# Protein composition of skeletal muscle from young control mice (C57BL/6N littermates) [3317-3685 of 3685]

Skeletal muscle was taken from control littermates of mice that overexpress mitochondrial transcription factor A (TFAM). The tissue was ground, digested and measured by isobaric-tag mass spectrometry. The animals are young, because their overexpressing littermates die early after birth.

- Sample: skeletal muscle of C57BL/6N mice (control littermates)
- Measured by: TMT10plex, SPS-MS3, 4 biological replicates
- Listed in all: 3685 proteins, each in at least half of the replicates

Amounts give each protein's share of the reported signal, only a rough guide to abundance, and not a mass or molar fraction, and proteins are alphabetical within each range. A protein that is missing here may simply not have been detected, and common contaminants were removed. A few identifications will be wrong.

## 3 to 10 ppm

| symbol | name |
| --- | --- |
| Agpat1 | 1-acyl-sn-glycerol-3-phosphate acyltransferase alpha |
| Alkbh8 | tRNA (carboxymethyluridine(34)-5-O)-methyltransferase ALKBH8 |
| Aox1 | Aldehyde oxidase 1 |
| Arhgap24 | Rho GTPase-activating protein 24 |
| Arhgef10 | Rho guanine nucleotide exchange factor 10 |
| Arhgef15 | Rho guanine nucleotide exchange factor 15 |
| Arsa | Arylsulfatase A |
| Bmp1 | Bone morphogenetic protein 1 |
| Bnip3l | BCL2/adenovirus E1B 19 kDa protein-interacting protein 3-like |
| Braf | Serine/threonine-protein kinase B-raf |
| Ccdc117 | Coiled-coil domain-containing protein 117 |
| Commd4 | COMM domain-containing protein 4 |
| Cpm | Carboxypeptidase M |
| Crabp1 | Cellular retinoic acid-binding protein 1 |
| Crybg3 | Beta/gamma crystallin domain-containing protein 3 |
| Cybb | NADPH oxidase 2 |
| Ddhd2 | Triacylglycerol hydrolase DDHD2 |
| Dennd5a | DENN domain-containing protein 5A |
| Ear6 | Ear6 protein |
| Ebf3/Ebf2/Ebf1 | Transcription factor COE3 |
| Eeig2 | EEIG family member 2 |
| Ei24 | Etoposide-induced protein 2.4 |
| Ess2 | Splicing factor ESS-2 homolog |
| F11r | Junctional adhesion molecule A |
| Frem2 | FRAS1-related extracellular matrix protein 2 |
| Gap43 | Neuromodulin |
| Gga3 | ADP-ribosylation factor-binding protein GGA3 |
| Gltp | Glycolipid transfer protein |
| Htra1 | Serine protease HTRA1 |
| Htt | Huntingtin |
| Ints5 | Integrator complex subunit 5 |
| Ints7 | Integrator complex subunit 7 |
| Kcp | Kielin/chordin-like protein |
| Lbp | Lipopolysaccharide-binding protein |
| Loxl3 | Lysyl oxidase homolog 3 |
| Mapda | N6-Methyl-AMP deaminase |
| Mettl13 | eEF1A lysine and N-terminal methyltransferase |
| Naa38 | N-alpha-acetyltransferase 38, NatC auxiliary subunit |
| Ncdn | Neurochondrin |
| Nrbp1 | Nuclear receptor-binding protein |
| Nup43 | Nucleoporin Nup43 |
| Pcp4 | Calmodulin regulator protein PCP4 |
| Pdgfrl | Platelet-derived growth factor receptor-like protein |
| Pex11b | Peroxisomal membrane protein 11B |
| Phrf1 | PHD and RING finger domain-containing protein 1 |
| Pip4k2a | Phosphatidylinositol 5-phosphate 4-kinase type-2 alpha |
| Plaat3 | Phospholipase A and acyltransferase 3 |
| Plxna1 | Plexin-A1 |
| Pofut1 | GDP-fucose protein O-fucosyltransferase 1 |
| Polr2h | DNA-directed RNA polymerases I, II, and III subunit RPABC3 |
| Ppp2r5c | Serine/threonine-protein phosphatase 2A 56 kDa regulatory subunit gamma isoform |
| Ppp3cc | Serine/threonine-protein phosphatase 2B catalytic subunit gamma isoform |
| Prim1 | DNA primase small subunit |
| Rgcc | Regulator of cell cycle RGCC |
| Rraga/Rragb | Ras-related GTP-binding protein A |
| Samd4b | Protein Smaug homolog 2 |
| Sgsh | Heparan N-sulfatase |
| Slc9a6 | Sodium/hydrogen exchanger 6 |
| Smg8 | Nonsense-mediated mRNA decay factor SMG8 |
| Sppl2a | Signal peptide peptidase-like 2A |
| Sycp1 | Synaptonemal complex protein 1 |
| Taf12 | Transcription initiation factor TFIID subunit 12 |
| Tfe3 | Transcription factor E3 |
| Thnsl1 | Threonine synthase-like 1 |
| Tia1 | Cytotoxic granule associated RNA binding protein TIA1 |
| Tmem201 | Transmembrane protein 201 |
| Tmem59 | Transmembrane protein 59 |
| Traf2 | TNF receptor-associated factor 2 |
| Trappc5 | Trafficking protein particle complex subunit 5 |
| Ttc9 | Tetratricopeptide repeat protein 9A |
| Tubb4a | Tubulin beta-4A chain |
| Ucp3 | Putative mitochondrial transporter UCP3 |
| Uqcc4 | Ubiquinol-cytochrome c reductase complex assembly factor 4 |
| Utp3 | Something about silencing protein 10 |
| Vgll2 | Transcription cofactor vestigial-like protein 2 |
| Wdr53 | WD repeat-containing protein 53 |
| Yipf4 | Protein YIPF4 |
| Zfyve16 | Zinc finger FYVE domain-containing protein 16 |
| Znf768 | Zinc finger protein 768 |

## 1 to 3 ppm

| gene name | name |
| --- | --- |
| 5031439G07Rik | RIKEN cDNA 5031439G07 gene |
| Abcb6 | ATP-binding cassette sub-family B member 6 |
| Abcc1 | Multidrug resistance-associated protein 1 |
| Abr | Active breakpoint cluster region-related protein |
| Acbd7 | Acyl-CoA-binding domain-containing protein 7 |
| Ache | Acetylcholinesterase |
| Alas2 | 5-aminolevulinate synthase, erythroid-specific, mitochondrial |
| Alg2 | Alpha-1,3/1,6-mannosyltransferase ALG2 |
| Alox12 | Polyunsaturated fatty acid lipoxygenase ALOX12 |
| Ankrd39 | Ankyrin repeat domain-containing protein 39 |
| Ankrd50 | Ankyrin repeat domain 50 |
| Anks4b | Ankyrin repeat and SAM domain-containing protein 4B |
| Antkmt | Adenine nucleotide translocase lysine N-methyltransferase |
| Ap4m1 | AP-4 complex subunit mu-1 |
| Arhgef19 | Rho guanine nucleotide exchange factor 19 |
| Arl6 | ADP-ribosylation factor-like protein 6 |
| Armh3 | Armadillo-like helical domain-containing protein 3 |
| Asb10 | Ankyrin repeat and SOCS box protein 10 |
| Atg13 | Autophagy-related protein 13 |
| Atg2a | Autophagy-related protein 2 homolog A |
| Atp8a1 | Phospholipid-transporting ATPase IA |
| Avil | Advillin |
| Bad | Bcl2-associated agonist of cell death |
| Bet1l | BET1-like protein |
| Bpifb9a | Vomeromodulin |
| C1s1/C1s2 | Complement C1s-1 subcomponent |
| C9 | Complement component C9 |
| Cacul1 | CDK2-associated and cullin domain-containing protein 1 |
| Card19 | Caspase recruitment domain-containing protein 19 |
| Cblb | E3 ubiquitin-protein ligase CBL-B |
| Cbx6 | Chromobox protein homolog 6 |
| Ccdc186 | Coiled-coil domain-containing protein 186 |
| Ccdc69 | Coiled-coil domain-containing protein 69 |
| Ccdc9b | Coiled-coil domain-containing protein 9B |
| Ccny | Cyclin-Y |
| Cdc16 | Cell division cycle protein 16 homolog |
| Cdc23 | Cell division cycle protein 23 homolog |
| Cdh15 | Cadherin-15 |
| Cdkal1 | Threonylcarbamoyladenosine tRNA methylthiotransferase |
| Cep250 | Centrosome-associated protein CEP250 |
| Cetn3 | Centrin-3 |
| Cfap418 | Cilia- and flagella-associated protein 418 |
| Cfap97 | Cilia- and flagella-associated protein 97 |
| Churc1/Fntb | Protein Churchill |
| Ckmt1 | Creatine kinase U-type, mitochondrial |
| Clcn5 | H(+)/Cl(-) exchange transporter 5 |
| Cmc1 | COX assembly mitochondrial protein homolog |
| Cnksr1 | Connector enhancer of kinase suppressor of Ras 1 |
| Cnmd | Leukocyte cell-derived chemotaxin 1 |
| Cnot11 | CCR4-NOT transcription complex subunit 11 |
| Cpne6 | Copine-6 |
| Cpxm1 | Probable carboxypeptidase X1 |
| Csnk1g2/Csnk1g3/Csnk1g1 | Casein kinase I isoform gamma-2 |
| Cst6 | Cystatin E/M |
| Ctc1 | CST complex subunit CTC1 |
| Ctf1 | Cardiotrophin-1 |
| Cuedc1 | CUE domain-containing protein 1 |
| Cyp4f14 | Leukotriene-B4 omega-hydroxylase 3 |
| D3Ertd751e | UPF0462 protein C4orf33 homolog |
| Dennd4b | DENN domain-containing protein 4B |
| Derl1 | Derlin-1 |
| Dhrsx | Polyprenol dehydrogenase |
| Dhx57 | Putative ATP-dependent RNA helicase DHX57 |
| Dnaaf5 | Dynein axonemal assembly factor 5 |
| Dock10 | Dedicator of cytokinesis protein 10 |
| Drp2 | Dystrophin-related protein 2 |
| Dtx3 | Probable E3 ubiquitin-protein ligase DTX3 |
| Eepd1 | Endonuclease/exonuclease/phosphatase family domain-containing protein 1 |
| Efemp2 | EGF-containing fibulin-like extracellular matrix protein 2 |
| Efhd1 | EF-hand domain-containing protein D1 |
| Elp6 | Elongator complex protein 6 |
| Epb42 | Protein 4.2 |
| Exosc1 | Exosome complex component CSL4 |
| Exosc8 | Exosome complex component RRP43 |
| Fam118b | Protein FAM118B |
| Fam168b | Myelin-associated neurite-outgrowth inhibitor |
| Fam20b | Glycosaminoglycan xylosylkinase |
| Fap | Prolyl endopeptidase FAP |
| Fbxo42 | F-box only protein 42 |
| Fez2 | Fasciculation and elongation protein zeta-2 |
| Fgfr1 | Fibroblast growth factor receptor 1 |
| Fhip2a | FHF complex subunit HOOK interacting protein 2A |
| Fndc3b | Fibronectin type III domain-containing protein 3B |
| Frs2 | Fibroblast growth factor receptor substrate 2 |
| Fyb2 | FYN-binding protein 2 |
| Fyn | Tyrosine-protein kinase Fyn |
| Galnt4 | Polypeptide N-acetylgalactosaminyltransferase 4 |
| Gemin5 | Gem-associated protein 5 |
| Gmds | GDP-mannose 4,6 dehydratase |
| Gnb4 | Guanine nucleotide-binding protein subunit beta-4 |
| Gpat3 | Glycerol-3-phosphate acyltransferase 3 |
| Gpatch11 | G patch domain-containing protein 11 |
| Gpn1 | GPN-loop GTPase 1 |
| Gprasp1 | G-protein coupled receptor-associated sorting protein 1 |
| Gprc5b | G-protein coupled receptor family C group 5 member B |
| Gramd4 | GRAM domain-containing protein 4 |
| Hcfc2 | Host cell factor 2 |
| Hdac7 | Histone deacetylase 7 |
| Ifnar2 | Interferon alpha/beta receptor 2 |
| Igkv8-28 | Immunoglobulin kappa variable 8-28 |
| Igsf1 | Immunoglobulin superfamily member 1 |
| Igsf3 | Immunoglobulin superfamily member 3 |
| Inpp5j | Phosphatidylinositol 4,5-bisphosphate 5-phosphatase A |
| Isg20 | Interferon-stimulated gene 20 kDa protein |
| Itfg1 | T-cell immunomodulatory protein |
| Itgb5 | Integrin beta-5 |
| Itpr3 | Inositol 1,4,5-trisphosphate-gated calcium channel ITPR3 |
| Jam3 | Junctional adhesion molecule C |
| Josd2 | Josephin-2 |
| Kank4 | KN motif and ankyrin repeat domain-containing protein 4 |
| Katnal1 | Katanin p60 ATPase-containing subunit A-like 1 |
| Kctd3 | BTB/POZ domain-containing protein KCTD3 |
| Lmbrd2 | G-protein coupled receptor-associated protein LMBRD2 |
| Loxl4 | Lysyl oxidase homolog 4 |
| Lrch1 | Leucine-rich repeat and calponin homology domain-containing protein 1 |
| Ly6c2/Ly6c1 | Lymphocyte antigen 6C2 |
| Mblac1 | Metallo-beta-lactamase domain-containing protein 1 |
| Med17 | Mediator of RNA polymerase II transcription subunit 17 |
| Men1 | Menin |
| Mief1 | Mitochondrial dynamics protein MID51 |
| Mien1 | Migration and invasion enhancer 1 |
| Mlst8 | Target of rapamycin complex subunit LST8 |
| Mlxip | MLX-interacting protein |
| Mme | Neprilysin |
| Mon2 | Protein MON2 homolog |
| Mpv17l2 | Mpv17-like protein 2 |
| Mrgbp | MRG/MORF4L-binding protein |
| Mta3 | Metastasis-associated protein MTA3 |
| Mtcl3/Mtcl1 | Microtubule cross-linking factor 3 |
| Myo1f | Myosin IF |
| Myo1g | Unconventional myosin-Ig |
| Myo5a | Unconventional myosin-Va |
| N4bp1 | NEDD4-binding protein 1 |
| Nabp2 | SOSS complex subunit B1 |
| Nbeal1 | Neurobeachin like 1 |
| Ncbp1 | Nuclear cap-binding protein subunit 1 |
| Ndnf | Protein NDNF |
| Nek1 | Serine/threonine-protein kinase Nek1 |
| Nf1 | Neurofibromin |
| Nle1 | Notchless protein homolog 1 |
| Nol10 | Nucleolar protein 10 |
| Notch1 | Neurogenic locus notch homolog protein 1 |
| Npm3 | Nucleoplasmin-3 |
| Nr2c1 | Nuclear receptor subfamily 2 group C member 1 |
| Nsd2 | Histone-lysine N-methyltransferase NSD2 |
| Nup188 | Nucleoporin NUP188 |
| Nup37 | Nucleoporin Nup37 |
| Obp1a | Odorant-binding protein 1a |
| Ogfod3 | 2-oxoglutarate and iron-dependent oxygenase domain-containing protein 3 |
| Pamr1 | Inactive serine protease PAMR1 |
| Paxip1 | PAX-interacting protein 1 |
| Pcbp3 | Poly(rC)-binding protein 3 |
| Pcdhgc3 | Protocadherin gamma-C3 |
| Pcmtd2 | Protein-L-isoaspartate O-methyltransferase domain-containing protein 2 |
| Pde4d | 3',5'-cyclic-AMP phosphodiesterase 4D |
| Pde7b | 3',5'-cyclic-AMP phosphodiesterase 7B |
| Piezo1 | Piezo-type mechanosensitive ion channel component 1 |
| Plekhf1 | Pleckstrin homology domain-containing family F member 1 |
| Plpp3 | Phospholipid phosphatase 3 |
| Pole3 | DNA polymerase epsilon subunit 3 |
| Polr3f | DNA-directed RNA polymerase III subunit RPC6 |
| Ppp1r37 | Protein phosphatase 1 regulatory subunit 37 |
| Ppp4c | Serine/threonine-protein phosphatase 4 catalytic subunit |
| Praf2 | PRA1 family protein 2 |
| Prg4 | Proteoglycan 4 |
| Prickle1 | Prickle-like protein 1 |
| Pttg1 | Securin |
| Pus7 | Pseudouridylate synthase 7 homolog |
| Pus7l | Pseudouridylate synthase PUS7L |
| Pwp2 | Periodic tryptophan protein 2 homolog |
| Pwwp3a | PWWP domain-containing DNA repair factor 3A |
| Rab31 | Ras-related protein Rab-31 |
| Rab33b | Ras-related protein Rab-33B |
| Rbm34 | RNA-binding protein 34 |
| Reep3 | Receptor expression-enhancing protein 3 |
| Retnlg | Resistin-like gamma |
| Riok1 | Serine/threonine-protein kinase RIO1 |
| Riox2 | Ribosomal oxygenase 2 |
| Rlig1 | RNA ligase 1 |
| Rmnd5a | E3 ubiquitin-protein ligase RMND5A |
| Rnf126 | E3 ubiquitin-protein ligase RNF126 |
| Rtf2 | Replication termination factor 2 |
| Rxrb | Retinoic acid receptor RXR-beta |
| Scamp4 | Secretory carrier-associated membrane protein 4 |
| Schip1/Iqcj-Schip1 | Schwannomin-interacting protein 1 |
| Selenow | Selenoprotein W |
| Serf2 | Small EDRK-rich factor 2 |
| Setd1b | Histone-lysine N-methyltransferase SETD1B |
| Sgf29 | SAGA-associated factor 29 |
| Shoc2 | Leucine-rich repeat protein SHOC-2 |
| Slc12a4 | Solute carrier family 12 member 4 |
| Slc25a31 | ADP/ATP translocase 4 |
| Slc35a5 | UDP-sugar transporter protein SLC35A5 |
| Slc7a5 | Large neutral amino acids transporter small subunit 1 |
| Slc7a6os | Probable RNA polymerase II nuclear localization protein SLC7A6OS |
| Smarcd1 | SWI/SNF-related matrix-associated actin-dependent regulator of chromatin subfamily D member 1 |
| Smg1 | Serine/threonine-protein kinase SMG1 |
| Smn1 | Survival motor neuron protein |
| Snx30 | Sorting nexin-30 |
| Sp2 | Transcription factor Sp2 |
| Spryd7 | SPRY domain-containing protein 7 |
| Supt20h | Transcription factor SPT20 homolog |
| Synj2 | Synaptojanin-2 |
| Tef | Thyrotroph embryonic factor |
| Timm22 | Mitochondrial import inner membrane translocase subunit Tim22 |
| Tmed2 | Transmembrane emp24 domain-containing protein 2 |
| Tmem175 | Endosomal/lysosomal proton channel TMEM175 |
| Tmem186 | Transmembrane protein 186 |
| Tmem209 | Transmembrane protein 209 |
| Tmem245 | Transmembrane protein 245 |
| Tmem70 | Transmembrane protein 70, mitochondrial |
| Tnfaip2 | Tumor necrosis factor alpha-induced protein 2 |
| Traf6 | TNF receptor-associated factor 6 |
| Trappc6b | Trafficking protein particle complex subunit 6B |
| Trim7 | E3 ubiquitin-protein ligase TRIM7 |
| Trpt1 | tRNA 2'-phosphotransferase 1 |
| Ttc13 | Tetratricopeptide repeat domain 13 |
| Ttl | Tubulin--tyrosine ligase |
| Tubgcp6 | Gamma-tubulin complex component 6 |
| Ube2c | Ubiquitin-conjugating enzyme E2 C |
| Ube2f/Ube2fb | NEDD8-conjugating enzyme UBE2F |
| Ufsp2 | Ufm1-specific protease 2 |
| Ugt8 | 2-hydroxyacylsphingosine 1-beta-galactosyltransferase |
| Usf1 | Upstream stimulatory factor 1 |
| Vasn | Vasorin |
| Vps13b | Intermembrane lipid transfer protein VPS13B |
| Wdr45b | WD repeat domain phosphoinositide-interacting protein 3 |
| Wipi1 | WD repeat domain phosphoinositide-interacting protein 1 |
| Xpa | DNA repair protein complementing XP-A cells homolog |
| Xpo4 | Exportin-4 |
| Zbtb38 | Zinc finger and BTB domain-containing protein 38 |
| Zdbf2 | DBF4-type zinc finger-containing protein 2 homolog |
| Zdhhc5 | Palmitoyltransferase ZDHHC5 |
| Zfand1 | AN1-type zinc finger protein 1 |
| Zfp37 | Zinc finger protein 37 |
| Zfp91 | E3 ubiquitin-protein ligase ZFP91 |
| Zfpm2 | Zinc finger protein ZFPM2 |
| Znf568 | Zinc finger protein 568 |

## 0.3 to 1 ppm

| gene name | name |
| --- | --- |
| Aatk | Serine/threonine-protein kinase LMTK1 |
| Adcy2 | Adenylate cyclase type 2 |
| Ca4 | Carbonic anhydrase 4 |
| Cdc42se2 | CDC42 small effector protein 2 |
| Cdca2 | Cell division cycle-associated protein 2 |
| Cdyl | Chromodomain Y-like protein |
| Clcn7 | H(+)/Cl(-) exchange transporter 7 |
| Colgalt2 | Procollagen galactosyltransferase 2 |
| Cop1 | E3 ubiquitin-protein ligase COP1 |
| Crcp | DNA-directed RNA polymerase III subunit RPC9 |
| Dhx35 | Probable ATP-dependent RNA helicase DHX35 |
| Exoc6b | Exocyst complex component 6B |
| Fnip1 | Folliculin-interacting protein 1 |
| Ftsj1 | tRNA (cytidine(32)/guanosine(34)-2'-O)-methyltransferase |
| Gp1ba | Platelet glycoprotein Ib alpha chain |
| Gpr89 | Golgi pH regulator |
| Helz | Probable helicase with zinc finger domain |
| Igdcc4 | Immunoglobulin superfamily DCC subclass member 4 |
| Kif22 | Kinesin-like protein KIF22 |
| Kirrel1 | Kin of IRRE-like protein 1 |
| Klf13 | Krueppel-like factor 13 |
| Lvrn | Aminopeptidase |
| Map2k5 | Dual specificity mitogen-activated protein kinase kinase 5 |
| Map2k7 | Dual specificity mitogen-activated protein kinase kinase 7 |
| Myo9a | Unconventional myosin-IXa |
| Mzb1 | Marginal zone B- and B1-cell-specific protein |
| Nudt16l1 | Tudor-interacting repair regulator protein |
| Pkhd1l1 | Fibrocystin-L |
| Pnck | Calcium/calmodulin-dependent protein kinase type 1B |
| Pop4 | Ribonuclease P protein subunit p29 |
| Q8BGC1 | UPF0489 protein C5orf22 homolog |
| Rab3il1 | Guanine nucleotide exchange factor for Rab-3A |
| Ric1 | Guanine nucleotide exchange factor subunit RIC1 |
| Rras | Ras-related protein R-Ras |
| Shprh | E3 ubiquitin-protein ligase SHPRH |
| Six4 | Homeobox protein SIX4 |
| Smpd3 | Sphingomyelin phosphodiesterase 3 |
| Spry1 | Protein sprouty homolog 1 |
| Tango6 | Transport and Golgi organization protein 6 homolog |
| Tceanc2 | Transcription elongation factor A N-terminal and central domain-containing protein 2 |
| Tfcp2 | Alpha-globin transcription factor CP2 |
| Uck2 | Uridine-cytidine kinase 2 |
| Virma | Protein virilizer homolog |
| Zc3h12c | Probable ribonuclease ZC3H12C |
| Zfyve26 | Zinc finger FYVE domain-containing protein 26 |

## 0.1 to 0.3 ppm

| gene name | protein name |
| --- | --- |
| Cyp4b1 | Cytochrome P450 4B1 |
| Fbxw9 | F-box/WD repeat-containing protein 9 |
| Scg2 | Secretogranin-2 |
| Sh3tc1 | SH3 domain and tetratricopeptide repeats 1 |
| Tsen54 | tRNA-splicing endonuclease subunit Sen54 |
| Wdr47 | WD repeat-containing protein 47 |
| Zc3h6 | Zinc finger CCCH domain-containing protein 6 |